## Ubiquitin-like protein 5 (Ubl5), Mus musculus

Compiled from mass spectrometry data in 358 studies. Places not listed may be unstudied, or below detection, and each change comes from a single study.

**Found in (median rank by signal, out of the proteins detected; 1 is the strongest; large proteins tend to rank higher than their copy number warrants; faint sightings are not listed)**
- pancreatic cancer organoids | #480 of 5100 (1 study)
- pancreatic epithelial cells | #880 of 5400 (1 study)
- peritoneal macrophages | #1000 of 6800 (1 study)
- cultured microglia | #1200 of 7000 (1 study)
- J774A.1 cells | #1200 of 5900 (1 study)
- intestine | #1400 of 7600 (3 studies, 1000 to 3000)
- CD4+ T cells | #1200 of 6100 (7 studies, 700 to 3200)
- stomach | #1500 of 8000 (2 studies, 1400 to 1700)
- neural stem cells | #1400 of 6000 (2 studies, 1200 to 1500)
- oocytes | #1100 of 3600 (3 studies, 580 to 1200)
- pancreatic cancer cells | #1500 of 7100 (1 study)
- mast cells | #1500 of 6600 (1 study)
- MII oocytes | #1400 of 5200 (2 studies, 1300 to 1400)
- splenic red pulp macrophages | #1500 of 6400 (1 study)
- forearm bone | #1500 of 6400 (1 study)
- primary myoblasts | #1500 of 6000 (1 study)
- aorta | #1300 of 4800 (1 study)
- tibialis anterior muscle | #1100 of 3000 (1 study)
- extensor digitorum longus muscle | #1100 of 3400 (2 studies, 1000 to 1300)
- prostate | #1100 of 3100 (2 studies, 990 to 1200)
- immortalized bone marrow-derived macrophages | #1300 of 3900 (4 studies, 810 to 2700)
- CD8+ T cells | #1700 of 6800 (11 studies, middle half 1400 to 2100)
- AML12 cells | #1500 of 5800 (2 studies, 800 to 2300)
- skeletal muscle | #1300 of 3800 (7 studies, 730 to 2500)
- γδT17 cells | #1600 of 6100 (1 study)
- pancreas | #1800 of 7400 (2 studies, 1600 to 2000)
- GT1-7 cells | #1300 of 3700 (1 study)
- posterior presomitic mesoderm | #1800 of 7400 (1 study)
- cardiac outflow tract | #1700 of 6200 (1 study)
- dentate gyrus granule cell layer | #1300 of 3700 (1 study)
- Hoxb8-derived macrophages | #1500 of 5100 (2 studies, 810 to 2300)
- anterior presomitic mesoderm | #1900 of 7500 (1 study)
- marginal zone B cells | #1500 of 4900 (1 study)
- splenic marginal zone B cells | #1500 of 4900 (1 study)
- thymus | #1900 of 7800 (3 studies, 1700 to 2300)
- pelvis | #1700 of 6100 (1 study)
- embryo | #1600 of 5400 (2 studies, 1400 to 1900)
- BMA3.1A7 cells | #1700 of 5500 (1 study)
- spleen | #2000 of 7800 (8 studies, middle half 1400 to 2600)
- gastrocnemius muscle | #1400 of 4100 (3 studies, 1300 to 1600)
- femur | #1800 of 6200 (1 study)
- morula | #1500 of 4300 (2 studies)
- kidney medullary cells | #1500 of 4200 (1 study)
- intestinal epithelial cells | #2000 of 7300 (1 study)
- soleus muscle | #1600 of 4600 (4 studies, 1200 to 1900)
- embryonic fibroblasts | #1900 of 6400 (18 studies, middle half 1500 to 2500)
- jejunum | #2100 of 7600 (2 studies, 1200 to 3000)
- cerebellum | #1900 of 6600 (5 studies, 1500 to 4400)
- somites | #2100 of 7500 (1 study)
- pluripotent stem cells | #2000 of 7000 (1 study)
- microglia | #1900 of 6300 (7 studies, 850 to 3200)
- bone marrow-derived macrophages | #1900 of 6100 (9 studies, middle half 1700 to 2200)
- Neuro-2a cells | #2100 of 6900 (3 studies, 1800 to 4400)
- kidney | #2200 of 7400 (7 studies, 1500 to 6400)
- bone marrow-derived macrophages (Mus musculus with Mycobacterium avium) | #1200 of 2100 (1 study)
- RAW264.7 cells | #1900 of 5300 (3 studies, 1700 to 2500)
- spinal cord | #1900 of 5400 (2 studies, 1700 to 2100)
- lens | #1400 of 3100 (2 studies, 1400 to 1500)
- E0771 cells | #2000 of 6000 (1 study)
- embryonic cerebral cortex | #2100 of 6200 (2 studies, 1800 to 2300)
- mIMCD-3 cells | #1900 of 5100 (2 studies, 580 to 3200)
- small cell lung cancer cells | #2000 of 5700 (1 study)
- ovary | #2200 of 6900 (2 studies, 1600 to 2800)
- MutuDC cells | #2100 of 6400 (1 study)
- gonadal white adipocytes | #2300 of 7600 (1 study)
- Paneth cells | #1800 of 4600 (1 study)
- C2C12 cells | #2100 of 6100 (2 studies, 1300 to 2900)
- colon | #2300 of 6800 (4 studies, 950 to 2900)
- Th2 cells | #2400 of 7200 (1 study)
- hematopoietic progenitor cells | #2300 of 6600 (1 study)
- striatum | #2200 of 6500 (3 studies, 1700 to 4400)
- muscle | #1600 of 3500 (1 study)
- visceral adipose tissue | #2600 of 8700 (1 study)
- hippocampus | #2200 of 6300 (10 studies, middle half 2100 to 2700)
- BV-2 cells | #2400 of 7100 (2 studies, 2300 to 2500)
- dorsal root ganglion | #2700 of 8800 (2 studies, 2600 to 2800)
- sciatic nerve | #2300 of 6700 (4 studies, 1700 to 2600)
- cerebral cortex | #2400 of 7000 (5 studies, 1300 to 5200)
- heart | #2000 of 4900 (11 studies, middle half 1700 to 2800)
- spinal cord macrophages | #2600 of 8400 (1 study)
- kidney glomerulus | #2800 of 8800 (1 study)
- synovial fluid cells | #1600 of 3100 (1 study)
- cytotoxic T cells | #2400 of 6600 (5 studies, 1600 to 3700)
- neocortex | #2100 of 5100 (1 study)
- subcutaneous adipose tissue | #2800 of 8700 (1 study)
- late 2-cell embryo | #2200 of 5200 (2 studies, 1300 to 3000)
- retina | #2300 of 6100 (5 studies, 1700 to 4900)
- B cells | #2400 of 6000 (1 study)
- Paneth cells (Mus musculus with Salmonella enterica) | #2000 of 4600 (1 study)
- glomerulus | #2600 of 7400 (2 studies, 2400 to 2800)
- astrocytes | #2400 of 6200 (1 study)
- peritoneal exudate cells | #2100 of 4700 (1 study)
- peripheral nerve | #1700 of 2900 (1 study)
- blood progenitor cells | #2800 of 8300 (1 study)
- embryonic stem cells | #2200 of 5100 (20 studies, middle half 1300 to 2800)
- hepatoma cells | #2900 of 8600 (1 study)
- cortical neurons | #2500 of 6000 (3 studies, 1400 to 3500)
- testis | #2700 of 7200 (5 studies, 1900 to 4300)
- T cells | #2600 of 6800 (2 studies)
- cardiomyocytes | #2400 of 5800 (2 studies, 1500 to 3400)
- late 1-cell embryo | #2300 of 5200 (2 studies, 2000 to 2600)
- Hoxb8 progenitor cells | #2200 of 4800 (1 study)
- blastocyst | #2100 of 4400 (3 studies, 2100 to 2800)
- intestinal organoids | #2400 of 5300 (2 studies, 2000 to 2700)
- activated CD4+ T cells | #2200 of 4400 (1 study)
- lymph node T cells | #2700 of 7000 (1 study)
- head | #2500 of 5800 (1 study)
- lung | #3000 of 7900 (5 studies, 1300 to 4100)
- gastruloids | #2500 of 5500 (1 study)
- bone marrow monocytes | #2100 of 4100 (1 study)
- bEnd.3 cells | #2500 of 5600 (1 study)
- C2C12 myotubes | #2500 of 5400 (2 studies, 2000 to 3000)
- MPC3 cells | #1700 of 2500 (1 study)
- epididymal white adipose tissue | #2600 of 6100 (2 studies, 2200 to 3000)
- IMG microglial cells | #3000 of 7700 (2 studies, 2700 to 3300)
- spermatogonia | #2700 of 5900 (2 studies, 2500 to 2800)
- bone marrow neutrophils | #2100 of 3700 (2 studies, 1900 to 2300)
- CGR8 cells | #2700 of 6000 (1 study)
- preCFU-E bone marrow progenitors | #2300 of 4400 (1 study)
- glomeruli | #3500 of 9700 (1 study)
- muscle stem cells | #2700 of 5900 (2 studies, 2100 to 3300)
- neural retina | #2800 of 6200 (2 studies, 2400 to 3200)
- left atrium | #2600 of 5300 (2 studies, 2300 to 2900)
- fibroblasts | #3200 of 7900 (1 study)
- round spermatids | #3000 of 7000 (1 study)
- NIH-3T3 cells | #2600 of 5300 (6 studies, 1800 to 3000)
- Ba/F3 cells | #2600 of 5300 (2 studies, 2600 to 2700)
- LLC cells | #2700 of 5500 (1 study)
- calvaria | #2500 of 4600 (1 study)
- embryo head | #3200 of 7400 (1 study)
- preosteoclasts | #2700 of 5600 (1 study)
- activated B cells | #3300 of 7800 (2 studies, 2000 to 4600)
- right ventricle | #2600 of 4900 (3 studies, 2200 to 2700)
- MIN6 cells | #2000 of 3000 (1 study)
- lung neutrophils | #2300 of 3800 (1 study)
- left ventricle | #2700 of 4900 (3 studies, 2200 to 2700)
- preMegE bone marrow progenitors | #2500 of 4200 (1 study)
- hepatocytes | #3100 of 6600 (3 studies, 2400 to 4400)
- liver | #3000 of 6100 (34 studies, middle half 2200 to 3400)
- spermatocytes | #3200 of 7000 (1 study)
- spleen B cells | #3000 of 5900 (2 studies, 2700 to 3300)
- brain | #3100 of 6400 (16 studies, middle half 2400 to 4000)
- hypothalamus | #3100 of 6300 (3 studies, 2500 to 3600)
- blood basophils | #2400 of 3700 (1 study)
- natural killer cells | #2700 of 4600 (1 study)
- brown adipose tissue | #3100 of 6100 (3 studies, 3000 to 3500)
- blood myeloid cells | #3100 of 6000 (1 study)
- full-grown oocytes | #2300 of 3400 (1 study)
- B16 cells | #3000 of 5600 (1 study)
- alveolar type 2 cells | #2400 of 3700 (1 study)
- N9 microglia | #3200 of 6300 (1 study)
- heart left ventricle | #2600 of 4200 (1 study)
- diaphragm | #3200 of 6100 (1 study)
- right atrium | #3000 of 5500 (1 study)
- peritoneal mast cells | #2800 of 4700 (1 study)
- brain endothelial cells | #3600 of 7200 (1 study)
- inhibitory forebrain neurons | #2600 of 3800 (1 study)
- NSC-34 cells | #3400 of 6300 (1 study)
- liver sinusoidal endothelial cells | #3500 of 6500 (1 study)
- AML cells | #3300 of 5600 (1 study)
- cecum | #2900 of 4200 (1 study)
- cortical astrocytes | #3600 of 6500 (1 study)
- hippocampal neurons | #4000 of 8000 (1 study)
- Hepa 1-6 cells | #3000 of 4500 (1 study)
- cortical GFP-negative cells | #3100 of 4700 (1 study)
- distal colon | #3500 of 6000 (1 study)
- bone marrow inflammatory monocytes | #3700 of 6700 (1 study)
- pancreatic islets | #4200 of 8400 (3 studies, 2200 to 5800)
- tenocytes | #3600 of 6200 (1 study)
- cortical neurons (Mus musculus with West Nile virus) | #3200 of 4800 (1 study)
- activated splenocytes | #3300 of 5000 (1 study)
- MH22a cells | #3700 of 6300 (1 study)
- proximal colon | #3600 of 5900 (1 study)
- thoracic aorta | #4200 of 7900 (1 study)
- spinal cord stem cell cultures | #3300 of 4900 (1 study)
- thalamus | #4500 of 8800 (1 study)
- ileum | #3800 of 6100 (1 study)
- lung fibroblasts | #4100 of 7100 (1 study)
- cancer-associated fibroblasts | #3700 of 5500 (1 study)
- hippocampal graft (Homo sapiens with Mus musculus) | #4400 of 7600 (1 study)
- spinal cord neural stem cells | #3700 of 5400 (1 study)
- lung adenocarcinoma cells | #3800 of 5500 (1 study)
- prefrontal cortex | #4200 of 6400 (1 study)
- colon epithelial cells | #4400 of 6800 (3 studies, 2600 to 5400)
- small intestine | #4400 of 6900 (1 study)
- colon epithelium (Mus musculus with Citrobacter rodentium) | #4300 of 6300 (1 study)
- ML-1 cells | #4800 of 7100 (1 study)
- B16-F10 cells | #5000 of 7400 (1 study)

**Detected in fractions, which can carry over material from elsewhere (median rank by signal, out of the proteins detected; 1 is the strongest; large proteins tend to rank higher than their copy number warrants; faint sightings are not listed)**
- mesothelial cells, cytosol | #480 of 4200 (1 study)
- bone marrow neutrophils, neutrophil extracellular traps | #600 of 4600 (1 study)
- small intestinal epithelial cells, cytosol | #790 of 4900 (1 study)
- bone marrow neutrophils, neutrophil extracellular traps (Mus musculus with SFTS virus) | #790 of 4200 (1 study)
- liver, pericentric heterochromatin | #590 of 2100 (1 study)
- mesothelial cells, membranes | #1000 of 6000 (1 study)
- embryonic stem cells, chromatin | #1300 of 7900 (1 study)
- bone marrow, membranes | #1600 of 8500 (1 study)
- C2C12 cells, cytoplasm | #1700 of 6900 (1 study)
- embryonic stem cells, nucleus | #2000 of 6700 (1 study)

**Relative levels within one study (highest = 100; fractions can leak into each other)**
- microglia 100, cultured microglia 62, BV-2 cells 23
- liver 100, kidney 51, brain 39
- fractions of neural stem cells: cytosol 100, nucleus 58, whole 49

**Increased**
- trametinib plus nintedanib (3 days) vs untreated [secreted proteins in concentrated culture supernatant of mouse 9091 pancreatic cancer cells]: 2.6-fold (n=3)
- trametinib plus nintedanib (7 days) vs untreated [secreted proteins in concentrated culture supernatant of mouse 9091 pancreatic cancer cells]: 2.4-fold (n=3)
- Myc knockout vs control [splenic follicular B cells from mice, sorted and activated in culture with anti-IgM and IL-4 for 24 h]: 2.3-fold (n=3)
- Compound 27 Elovl1 inhibitor (5 days) vs vehicle [cytoplasmic fraction of bone marrow cells from INR leukemic mice co-cultured with bone marrow endothelial cells]: 1.5-fold (n=3)
- Compound 27 Elovl1 inhibitor (7 days) vs vehicle [membrane fraction of bone marrow cells from INR leukemic mice co-cultured with bone marrow endothelial cells]: 1.8-fold (n=3)
- CHIR99021 only (PD0325901 withdrawn) for 1 day vs 2iL [mouse E14Tg2a embryonic stem cells]: 1.6-fold (n=3)
- RDEB vs wild type, 3-4 weeks old [forepaws of mice]: 2.5-fold (n=3)
- 72 h vs 0 h [mouse embryonic stem cell-derived gastruloids]: 1.6-fold (n=3)
- 96 h vs 0 h [mouse embryonic stem cell-derived gastruloids]: 1.7-fold (n=3)
- late 2-cell embryo vs late 1-cell embryo [mouse oocytes and preimplantation embryos]: 1.7-fold (n=3)
- postnatal day 1 vs embryonic day 15.5, wild type [whole lenses of postnatal day 1 C57BL/6J mice vs whole lenses of embryonic day 15.5 C57BL/6J mice]: 1.4-fold (n=3)
- IgE and IL-33 vs untreated [cultured primary mouse mast cells]: 1.5-fold (n=4)
- IL-4 and IL-33 vs untreated [cultured primary mouse mast cells]: 1.7-fold (n=4)
- IgE, IL-4 and IL-33 vs untreated [cultured primary mouse mast cells]: 1.7-fold (n=4)
- Ndufs4 knockout vs non-targeting control [allograft tumors of mouse melanoma cells grown in C57BL/6 mice]: 1.4-fold (n=4)
- tirapazamine-resistant subline (kept in 5 µM tirapazamine) vs parental line [mouse MH22a hepatoma cells]: 1.3-fold (n=3)
- postnatal day 15 vs day 10 [oocytes isolated from mouse ovaries]: 1.6-fold (n=6)
- early pachytene vs zygotene spermatocytes [sorted male germ cells from mouse testis]: 2.1-fold (n=3)

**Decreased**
- 4 weeks vs 1 week of age [brain of C57BL/6J mice]: 1.5-fold (n=9)
- Ant2 knockout vs wild type [CD8 T cells from spleen of mice]: quantified only in Wild type (n=5)
- cycloheximide vs none, during 4.5 h anti-CD3 restimulation, wild type [in vitro activated cytotoxic T lymphocytes from mouse, maintained in IL-2]: 2.1-fold (n=4)
- cycloheximide vs none, during 4.5 h anti-CD3 restimulation, Usp30 knockout [in vitro activated cytotoxic T lymphocytes from mouse, maintained in IL-2]: 1.9-fold (n=4)
- cycloheximide (12 h) vs untreated (12 h) [cultured early preimplantation embryos of mice]: quantified only in Control 12 h (n=2)
- 200 nM halofuginone (5 h) vs untreated, in eIF2α S/S cells [mouse embryonic fibroblasts with wild-type eIF2α (S/S)]: 1.4-fold (n=2)
- epiblast-like stem cells (72 h) vs 2iL ground state [mouse E14Tg2a embryonic stem cells]: 1.7-fold (n=3)
- 2iL to serum/LIF for 3 days vs 2iL [mouse E14Tg2a embryonic stem cells]: 1.5-fold (n=3)
- day 4 neutrophils vs day 0 progenitors, control cells [neutrophils differentiated from mouse Hoxb8 cells for 4 days vs mouse Hoxb8 cell-derived progenitors, before differentiation]: 1.8-fold (n=3)
- 30% caloric restriction vs ad libitum feeding, both with vehicle [kidney of adult male C57Bl6 mice]: quantified only in ad libitum (n=5)
- late 1-cell embryos vs MII oocytes [late 1-cell embryos of B6D2F1 mice vs metaphase II oocytes of B6D2F1 mice]: 2.8-fold (n=2)
- late 1-cell embryo vs MII oocyte [mouse oocytes and preimplantation embryos]: 1.6-fold (n=3)
- K6W-Ub transgenic vs wild type, at postnatal day 1 [whole lenses of postnatal day 1 C57BL/6J mice]: 1.3-fold (n=3)
- postnatal day 30 vs postnatal day 1, wild type [whole lenses of postnatal day 30 C57BL/6J mice vs whole lenses of postnatal day 1 C57BL/6J mice]: 1.5-fold (n=3)
- Neisseria OMVs (50 µg/mL, 24 h) vs PBS [mouse macrophages in culture]: 1.9-fold (n=3)

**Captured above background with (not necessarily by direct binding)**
- 5'tRF-Glu(CTC) mimic pull-down vs scrambled RNA pull-down [RNA pull-downs from mouse MIN6 insulinoma cells]: 4-fold (n=4)
- wild-type SFPQ pull-down vs empty vector [co-immunoprecipitations from mouse N2A cells expressing HA-tagged human SFPQ variants or empty vector]: 2.7-fold (n=4)

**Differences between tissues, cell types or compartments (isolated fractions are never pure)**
- kidney vs liver, ZT4 [Mus musculus nuclear extract]: 2.5-fold higher (n=3)
- liver vs brain [Mus musculus]: 2.5-fold higher (n=2)
- nucleus vs cytosol [mouse neural stem cells]: 1.6-fold lower (n=4)
- pDC vs cDC2 [Mus musculus]: 2.8-fold higher (n=4)